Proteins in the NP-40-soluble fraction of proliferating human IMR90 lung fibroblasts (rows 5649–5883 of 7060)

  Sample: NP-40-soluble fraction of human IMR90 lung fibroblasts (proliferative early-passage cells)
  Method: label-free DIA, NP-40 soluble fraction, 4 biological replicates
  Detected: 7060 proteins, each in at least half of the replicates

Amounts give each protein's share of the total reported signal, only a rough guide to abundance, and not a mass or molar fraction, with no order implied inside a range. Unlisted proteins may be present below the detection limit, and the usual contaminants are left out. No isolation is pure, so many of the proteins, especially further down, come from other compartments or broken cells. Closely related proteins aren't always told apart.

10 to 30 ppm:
symbol,accession,name,known location
ABCC3,O15438,ATP-binding cassette sub-family C member 3,basolateral cell membrane and basal cell membrane
ABLIM1,O14639,Actin-binding LIM protein 1,cytoplasm and cytoskeleton
ABLIM3,O94929,Actin-binding LIM protein 3,cytoplasm
ADGRG6,Q86SQ4,Adhesion G-protein coupled receptor G6,cell membrane
AFDN,H0Y8U8,Afadin,
AKAP11,Q9UKA4,A-kinase anchor protein 11,cytoplasm and cytoskeleton
AKR1B10,O60218,Aldo-keto reductase family 1 member B10,lysosome and secreted
ALS2,Q96Q42,Alsin,
ANAPC16,Q96DE5,Anaphase-promoting complex subunit 16,cytoplasm and nucleus
ANAPC5,Q9UJX4,Anaphase-promoting complex subunit 5,nucleus and cytoplasm
ANGPTL2,Q9UKU9,Angiopoietin-related protein 2,secreted
ARK2N,Q96B23,Protein ARK2N,nucleus
ARLN,Q8WVX3,Sarcoplasmic/endoplasmic reticulum calcium ATPase regulator ARLN,endoplasmic reticulum
ATAT1,Q5SQI0,Alpha-tubulin N-acetyltransferase 1,cytoplasm and membrane
ATP10D,Q9P241,Phospholipid-transporting ATPase VD,cell membrane and endoplasmic reticulum
AURKA,O14965,Aurora kinase A,cytoplasm and cytoskeleton
AZGP1,P25311,Zinc-alpha-2-glycoprotein,secreted
B4GALT5,O43286,"Beta-1,4-galactosyltransferase 5",Golgi
BCORL1,Q5H9F3,BCL-6 corepressor-like protein 1,nucleus
BICC1,Q9H694,Protein bicaudal C homolog 1,cytoplasm
BICD1,Q96G01,Protein bicaudal D homolog 1,Golgi
BMP2K,Q9NSY1,BMP-2-inducible protein kinase,nucleus
BOD1L1,Q8NFC6,Biorientation of chromosomes in cell division protein 1-like 1,chromosome
BRD3,Q15059,Bromodomain-containing protein 3,nucleus and chromosome
BTAF1,O14981,TATA-binding protein-associated factor 172,nucleus
BUB1B,O60566,Mitotic checkpoint serine/threonine-protein kinase BUB1 beta,cytoplasm and nucleus
C15orf40,Q8WUR7,UPF0235 protein C15orf40,
C1S,P09871,Complement C1s subcomponent,secreted and cell surface
C2CD2,Q9Y426,C2 domain-containing protein 2,membrane
CA13,Q8N1Q1,Carbonic anhydrase 13,
CAAP1,Q9H8G2,Caspase activity and apoptosis inhibitor 1,
CAMLG,P49069,Guided entry of tail-anchored proteins factor CAMLG,endoplasmic reticulum
CDC45,O75419,Cell division control protein 45 homolog,nucleus and chromosome
CENPF,P49454,Centromere protein F,cytoplasm and perinuclear region
CEP55,Q53EZ4,Centrosomal protein of 55 kDa,cytoplasm and cytoskeleton
CFAP36,Q96G28,Cilia- and flagella-associated protein 36,nucleus and cytoplasm
CHPF,Q8IZ52,Chondroitin sulfate synthase 2,Golgi and cytoplasm
CHSY1,Q86X52,Chondroitin sulfate synthase 1,Golgi and secreted
CNNM3,Q8NE01,Metal transporter CNNM3,cell membrane
CNST,Q6PJW8,Consortin,cell membrane and Golgi
COIL,P38432,Coilin,nucleus and cajal body
COX7A1,P24310,"Cytochrome c oxidase subunit 7A1, mitochondrial",mitochondrion
CRYBG1,Q9Y4K1,Beta/gamma crystallin domain-containing protein 1,
CSNK1D,P48730,Casein kinase I isoform delta,cytoplasm and nucleus
CSNK1G1,Q9HCP0,Casein kinase I isoform gamma-1,cytoplasm
CTCF,P49711,Transcriptional repressor CTCF,nucleus and nucleoplasm
CTR9,Q6PD62,RNA polymerase-associated protein CTR9 homolog,nucleus
DAXX,Q9UER7,Death domain-associated protein 6,cytoplasm and nucleus
DDA1,Q9BW61,DET1- and DDB1-associated protein 1,
DDX18,Q9NVP1,ATP-dependent RNA helicase DDX18,nucleus and nucleolus
DDX47,Q9H0S4,Probable ATP-dependent RNA helicase DDX47,nucleus and nucleolus
DGKA,P23743,Diacylglycerol kinase alpha,cytoplasm and cytosol
DHX29,Q7Z478,ATP-dependent RNA helicase DHX29,cytoplasm
DNAH10,A0A669KB38,Dynein axonemal heavy chain 10,
DNAJA3,Q96EY1,"DnaJ homolog subfamily A member 3, mitochondrial",mitochondrion and cytoplasm
DNASE1L1,P49184,Deoxyribonuclease-1-like 1,endoplasmic reticulum
DOCK11,Q5JSL3,Dedicator of cytokinesis protein 11,
DPYD,Q12882,Dihydropyrimidine dehydrogenase [NADP(+)],cytoplasm
DSCC1,Q9BVC3,Sister chromatid cohesion protein DCC1,nucleus
DTX3L,Q8TDB6,E3 ubiquitin-protein ligase DTX3L,cytoplasm and nucleus
DYRK1A,Q13627,Dual specificity tyrosine-phosphorylation-regulated kinase 1A,nucleus
EHBP1L1,Q8N3D4,EH domain-binding protein 1-like protein 1,endosome
ELL2,O00472,RNA polymerase II elongation factor ELL2,nucleus
ENTR1,Q96C92,Endosome-associated-trafficking regulator 1,cytoplasm and early endosome
ESS2,Q96DF8,Splicing factor ESS-2 homolog,nucleus
EXOSC10,Q01780,Exosome complex component 10,cytoplasm and nucleus
FAT4,Q6V0I7,Protocadherin Fat 4,membrane
FILIP1L,Q4L180,Filamin A-interacting protein 1-like,cytoplasm and membrane
FLVCR1,Q9Y5Y0,Choline/ethanolamine transporter FLVCR1,cell membrane and mitochondrion
FOXJ2,Q9P0K8,Forkhead box protein J2,nucleus
FOXK2,Q01167,Forkhead box protein K2,nucleus and cytoplasm
GDAP1,Q8TB36,Ganglioside-induced differentiation-associated protein 1,mitochondrion and cytoplasm
GDAP2,Q9NXN4,Ganglioside-induced differentiation-associated protein 2,
GFM2,Q969S9,"Ribosome-releasing factor 2, mitochondrial",mitochondrion
GGA2,Q9UJY4,ADP-ribosylation factor-binding protein GGA2,Golgi and endosome membrane
GGA3,Q9NZ52,ADP-ribosylation factor-binding protein GGA3,Golgi and endosome membrane
GLRX2,Q9NS18,"Glutaredoxin-2, mitochondrial",mitochondrion and nucleus
GNB1,P62873,Guanine nucleotide-binding protein G(I)/G(S)/G(T) subunit beta-1,
GREM1,O60565,Gremlin-1,secreted
GSPT2,Q8IYD1,Eukaryotic peptide chain release factor GTP-binding subunit ERF3B,cytoplasm
GSTZ1,A0A0C4DFM0,Maleylacetoacetate isomerase,
GTF2H3,Q13889,General transcription factor IIH subunit 3,nucleus
GTF3C1,Q12789,General transcription factor 3C polypeptide 1,nucleus
GTF3C3,Q9Y5Q9,General transcription factor 3C polypeptide 3,nucleus
HAUS4,Q9H6D7,HAUS augmin-like complex subunit 4,cytoplasm and cytoskeleton
HDAC3,O15379,Histone deacetylase 3,nucleus and chromosome
HDAC8,Q9BY41,Histone deacetylase 8,nucleus and chromosome
HLA-E,P13747,"HLA class I histocompatibility antigen, alpha chain E",cell membrane and Golgi
HOMER1,Q86YM7,Homer protein homolog 1,cytoplasm and postsynaptic density
HOXA5,P20719,Homeobox protein Hox-A5,nucleus
HPS4,Q9NQG7,BLOC-3 complex member HPS4,
HVCN1,Q96D96,Voltage-gated hydrogen channel 1,cell membrane and apical cell membrane
IKBKB,O14920,Inhibitor of nuclear factor kappa-B kinase subunit beta,cytoplasm and nucleus
INO80C,Q6PI98,INO80 complex subunit C,nucleus
INTS3,Q68E01,Integrator complex subunit 3,nucleus and cytoplasm
INTS4,Q96HW7,Integrator complex subunit 4,nucleus and cytoplasm
ITPKC,Q96DU7,Inositol-trisphosphate 3-kinase C,nucleus and cytoplasm
JUNB,P17275,Transcription factor JunB,nucleus
KAT7,O95251,Histone acetyltransferase KAT7,nucleus and chromosome
KDM4A,O75164,Lysine-specific demethylase 4A,nucleus
KDM8,Q8N371,Bifunctional peptidase and arginyl-hydroxylase JMJD5,nucleus and chromosome
KIAA1191,Q96A73,Putative monooxygenase p33MONOX,cytoplasm
KLHL9,Q9P2J3,Kelch-like protein 9,
L2HGDH,Q9H9P8,"L-2-hydroxyglutarate dehydrogenase, mitochondrial",mitochondrion
LAMA2,P24043,Laminin subunit alpha-2,secreted and extracellular space
LIF,P15018,Leukemia inhibitory factor,secreted
LRCH2,Q5VUJ6,Leucine-rich repeat and calponin homology domain-containing protein 2,
LRRC8D,Q7L1W4,Volume-regulated anion channel subunit LRRC8D,cell membrane and endoplasmic reticulum
LRSAM1,Q6UWE0,E3 ubiquitin-protein ligase LRSAM1,cytoplasm
LTBP2,Q14767,Latent-transforming growth factor beta-binding protein 2,secreted and extracellular space
LYSMD3,Q7Z3D4,LysM and putative peptidoglycan-binding domain-containing protein 3,cell membrane and Golgi
MAF1,Q9H063,Repressor of RNA polymerase III transcription MAF1 homolog,nucleus and cytoplasm
MAFG,O15525,Transcription factor MafG,nucleus
MAGI1,Q96QZ7,"Membrane-associated guanylate kinase, WW and PDZ domain-containing protein 1",cell junction and tight junction
MAP3K7,O43318,Mitogen-activated protein kinase kinase kinase 7,cytoplasm and cell membrane
MARCHF6,O60337,E3 ubiquitin-protein ligase MARCHF6,endoplasmic reticulum
MBLAC1,A4D2B0,Metallo-beta-lactamase domain-containing protein 1,cytoplasm and cytosol
MCCC1,Q96RQ3,"Methylcrotonoyl-CoA carboxylase subunit alpha, mitochondrial",mitochondrion
MCUB,Q9NWR8,"Calcium uniporter regulatory subunit MCUb, mitochondrial",mitochondrion
MDC1,Q14676,Mediator of DNA damage checkpoint protein 1,nucleus and chromosome
MFAP1,P55081,Microfibrillar-associated protein 1,nucleus
MLH1,P40692,DNA mismatch repair protein Mlh1,nucleus and chromosome
MON1B,Q7L1V2,Vacuolar fusion protein MON1 homolog B,
MORC3,Q14149,MORC family CW-type zinc finger protein 3,nucleus and nucleoplasm
MPHOSPH8,Q99549,M-phase phosphoprotein 8,nucleus and chromosome
MRTFB,Q9ULH7,Myocardin-related transcription factor B,nucleus
MTPAP,Q9NVV4,"Poly(A) RNA polymerase, mitochondrial",cytoplasm and mitochondrion
MYCBP,Q99417,c-Myc-binding protein,cytoplasm and nucleus
MYPN,Q86TC9,Myopalladin,cytoplasm and nucleus
NBN,O60934,Nibrin,nucleus and chromosome
NCOA2,E7EWM1,Nuclear receptor coactivator 2,
NEK3,P51956,Serine/threonine-protein kinase Nek3,cytoplasm and cell projection
NOLC1,Q14978,Nucleolar and coiled-body phosphoprotein 1,nucleus and nucleolus
NOP58,Q9Y2X3,Nucleolar protein 58,nucleus and nucleolus
OSBPL6,Q9BZF3,Oxysterol-binding protein-related protein 6,cytoplasm and cytosol
PACS2,Q86VP3,Phosphofurin acidic cluster sorting protein 2,endoplasmic reticulum and mitochondrion
PAGR1,Q9BTK6,PAXIP1-associated glutamate-rich protein 1,nucleus
PARD3,Q8TEW0,Partitioning defective 3 homolog,cytoplasm and endomembrane system
PCDH18,Q9HCL0,Protocadherin-18,cell membrane
PDCD2,Q16342,Programmed cell death protein 2,nucleus
PFKFB2,O60825,"6-phosphofructo-2-kinase/fructose-2,6-bisphosphatase 2",
PGPEP1,Q9NXJ5,Pyroglutamyl-peptidase 1,cytoplasm
PHC2,Q8IXK0,Polyhomeotic-like protein 2,nucleus
PHKA2,P46019,"Phosphorylase b kinase regulatory subunit alpha, liver isoform",cell membrane
PIBF1,Q8WXW3,Progesterone-induced-blocking factor 1,cytoplasm and cytoskeleton
PITPNM1,O00562,Membrane-associated phosphatidylinositol transfer protein 1,cytoplasm and Golgi
PKLR,P30613,Pyruvate kinase PKLR,
PLS1,Q14651,Plastin-1,cytoplasm and cell projection
POLR1E,Q9GZS1,DNA-directed RNA polymerase I subunit RPA49,nucleus and nucleolus
POMGNT2,Q8NAT1,"Protein O-linked-mannose beta-1,4-N-acetylglucosaminyltransferase 2",endoplasmic reticulum
POMT1,Q9Y6A1,Protein O-mannosyl-transferase 1,endoplasmic reticulum
PPP2R3A,Q06190,Serine/threonine-protein phosphatase 2A regulatory subunit B'' subunit alpha,
PRAG1,Q86YV5,Inactive tyrosine-protein kinase PRAG1,cytoplasm and cell junction
PRRC2A,P48634,Protein PRRC2A,cytoplasm and nucleus
PTPRG,P23470,Receptor-type tyrosine-protein phosphatase gamma,membrane
PWP2,Q15269,Periodic tryptophan protein 2 homolog,nucleus and nucleolus
PYCR2,Q96C36,Pyrroline-5-carboxylate reductase 2,cytoplasm and mitochondrion
PYROXD2,Q8N2H3,Pyridine nucleotide-disulfide oxidoreductase domain-containing protein 2,mitochondrion
RAB11FIP1,Q6WKZ4,Rab11 family-interacting protein 1,recycling endosome and cytoplasmic vesicle
RAD9A,Q99638,Cell cycle checkpoint control protein RAD9A,nucleus
RANBP2,P49792,E3 SUMO-protein ligase RanBP2,nucleus and nuclear pore complex
RAPH1,Q70E73,Ras-associated and pleckstrin homology domains-containing protein 1,cell membrane and cell projection
RBFOX2,O43251,RNA binding protein fox-1 homolog 2,nucleus and cytoplasm
RGMB,Q6NW40,Repulsive guidance molecule B,cell membrane and membrane raft
RICTOR,Q6R327,Rapamycin-insensitive companion of mTOR,cell membrane and endoplasmic reticulum
RPP25,Q9BUL9,Ribonuclease P protein subunit p25,nucleus and nucleolus
RTL8A,Q9BWD3,Retrotransposon Gag-like protein 8A,
RUNX1,Q01196,Runt-related transcription factor 1,nucleus
RXRA,P19793,Retinoic acid receptor RXR-alpha,nucleus and cytoplasm
SAFB2,Q14151,Scaffold attachment factor B2,cytoplasm and nucleus
SENP6,Q9GZR1,Sentrin-specific protease 6,nucleus
SEPSECS,Q9HD40,O-phosphoseryl-tRNA(Sec) selenium transferase,cytoplasm
SFXN4,Q6P4A7,Sideroflexin-4,mitochondrion
SGCE,O43556,Epsilon-sarcoglycan,cell membrane and sarcolemma
SIK3,H0Y4E8,Serine/threonine-protein kinase SIK3,
SLC23A2,Q9UGH3,Solute carrier family 23 member 2,cell membrane
SLC25A25,Q6KCM7,Mitochondrial adenyl nucleotide antiporter SLC25A25,mitochondrion
SLC30A6,Q6NXT4,Zinc transporter 6,Golgi
SLC39A13,Q96H72,Zinc transporter ZIP13,Golgi and cytoplasmic vesicle membrane
SLC46A1,Q96NT5,Proton-coupled folate transporter,cell membrane and apical cell membrane
SLC50A1,Q9BRV3,Sugar transporter SWEET1,Golgi and cell membrane
SMCR8,Q8TEV9,Guanine nucleotide exchange protein SMCR8,cytoplasm and nucleus
SNX19,Q92543,Sorting nexin-19,early endosome membrane and cytoplasmic vesicle membrane
SNX29,Q8TEQ0,Sorting nexin-29,
SOD3,P08294,Extracellular superoxide dismutase [Cu-Zn],secreted and extracellular space
SORL1,Q92673,Sortilin-related receptor,Golgi and endosome membrane
SP3,Q02447,Transcription factor Sp3,nucleus and pml body
SPHK2,Q9NRA0,Sphingosine kinase 2,cytoplasm and nucleus
SPIRE1,Q08AE8,Protein spire homolog 1,cytoplasm and cytoskeleton
STARD3,Q14849,StAR-related lipid transfer protein 3,late endosome membrane
STBD1,O95210,Starch-binding domain-containing protein 1,preautophagosomal structure membrane and endoplasmic reticulum
STEAP2,Q8NFT2,Metalloreductase STEAP2,endosome membrane and cell membrane
SYNPO,Q8N3V7,Synaptopodin,cytoplasm and cytoskeleton
TACC3,Q9Y6A5,Transforming acidic coiled-coil-containing protein 3,cytoplasm and cytoskeleton
TAF12,Q16514,Transcription initiation factor TFIID subunit 12,nucleus
TBC1D4,O60343,TBC1 domain family member 4,cytoplasm
TCF3,P15923,Transcription factor E2-alpha,nucleus
TDP2,O95551,Tyrosyl-DNA phosphodiesterase 2,nucleus and pml body
TENM4,Q6N022,Teneurin-4,cell membrane and cell projection
TIMM10B,Q9Y5J6,Mitochondrial import inner membrane translocase subunit Tim10 B,mitochondrion
TMEM9B,Q9NQ34,Transmembrane protein 9B,lysosome and early endosome membrane
TMSB10,P63313,Thymosin beta-10,cytoplasm and cytoskeleton
TNFRSF1B,P20333,Tumor necrosis factor receptor superfamily member 1B,cell membrane and secreted
TOMM40L,Q969M1,Mitochondrial import receptor subunit TOM40B,mitochondrion
TOP2A,P11388,DNA topoisomerase 2-alpha,cytoplasm and nucleus
TOX2,Q96NM4,TOX high mobility group box family member 2,nucleus
TPCN1,Q9ULQ1,Two pore channel protein 1,lysosome and endosome membrane
TPD52L1,Q16890,Tumor protein D53,
TRAF1,Q13077,TNF receptor-associated factor 1,
TRAF3IP1,Q8TDR0,TRAF3-interacting protein 1,cytoplasm and cytoskeleton
TRMT1L,Q7Z2T5,tRNA (guanine(27)-N(2))-dimethyltransferase,nucleus and nucleolus
TRRAP,H0Y4W2,Transformation/transcription domain associated protein,
TTL,Q8NG68,Tubulin--tyrosine ligase,
TXNL4B,Q9NX01,Thioredoxin-like protein 4B,nucleus
UBXN6,Q9BZV1,UBX domain-containing protein 6,cytoplasm and cytosol
UFSP2,Q9NUQ7,Ufm1-specific protease 2,endoplasmic reticulum and cytoplasm
UIMC1,Q96RL1,BRCA1-A complex subunit RAP80,nucleus
UNC13B,A0A1B0GUS7,Unc-13 homolog B,
USP28,Q96RU2,Ubiquitin carboxyl-terminal hydrolase 28,nucleus and nucleoplasm
USP32,Q8NFA0,Ubiquitin carboxyl-terminal hydrolase 32,Golgi
UTP15,Q8TED0,U3 small nucleolar RNA-associated protein 15 homolog,nucleus and nucleolus
VIPAS39,Q9H9C1,Spermatogenesis-defective protein 39 homolog,cytoplasm and cytoplasmic vesicle
VIRMA,Q69YN4,Protein virilizer homolog,nucleus and nucleoplasm
VPS8,Q8N3P4,Vacuolar protein sorting-associated protein 8 homolog,early endosome
VSIR,Q9H7M9,V-type immunoglobulin domain-containing suppressor of T-cell activation,cell membrane
WAPL,Q7Z5K2,Wings apart-like protein homolog,nucleus and chromosome
WIPF1,O43516,WAS/WASL-interacting protein family member 1,cytoplasmic vesicle and cytoplasm
WWP2,O00308,NEDD4-like E3 ubiquitin-protein ligase WWP2,nucleus
ZDHHC7,Q9NXF8,Palmitoyltransferase ZDHHC7,Golgi
ZFYVE9,O95405,Zinc finger FYVE domain-containing protein 9,cytoplasm and early endosome membrane
ZNF384,Q8TF68,Zinc finger protein 384,nucleus
ZNF444,Q8N0Y2,Zinc finger protein 444,nucleus
ZNF638,Q14966,Zinc finger protein 638,nucleus
ZRANB2,O95218,Zinc finger Ran-binding domain-containing protein 2,nucleus
ZYG11B,Q9C0D3,Protein zyg-11 homolog B,cytoplasm